Title: EBP7 (Ebp7p) in Candida albicans [Q5A0J5]

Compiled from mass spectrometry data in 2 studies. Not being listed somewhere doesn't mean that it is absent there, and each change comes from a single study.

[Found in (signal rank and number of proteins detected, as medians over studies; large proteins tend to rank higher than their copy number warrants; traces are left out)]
- cultured cells; no. 1900 of 3800 (2 studies, 1200 to 2700)

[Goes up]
- 60 min copper stress vs before copper, wild type, in Candida albicans cells: 1.9x (n=2)

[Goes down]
- Spider medium vs YNB minimal medium, in Candida albicans SC5314 cells: 3.7x (n=4)